## Acetyl-coenzyme A synthetase (acsA) in Pseudomonas aeruginosa [A0A0H2Z7A9]

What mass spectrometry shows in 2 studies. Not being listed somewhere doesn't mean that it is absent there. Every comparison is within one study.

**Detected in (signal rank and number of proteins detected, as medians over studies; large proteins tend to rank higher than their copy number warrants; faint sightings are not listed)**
- pellicle biofilm	rank 600 of 1800 (1 study)

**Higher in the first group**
- transition to carbon starvation (immediately after switch) vs 48 h nitrogen starvation, in Pseudomonas aeruginosa UCBPP-PA14 cells in MOPS minimal medium: 9.7-fold (n=4)
- 24 h carbon starvation (after nitrogen starvation) vs 48 h nitrogen starvation, in Pseudomonas aeruginosa UCBPP-PA14 cells in MOPS minimal medium: 9.3-fold (n=4)
- nutrient-replete growth vs 48 h nitrogen starvation, in Pseudomonas aeruginosa UCBPP-PA14 cells in MOPS minimal medium: 4.3-fold (n=4)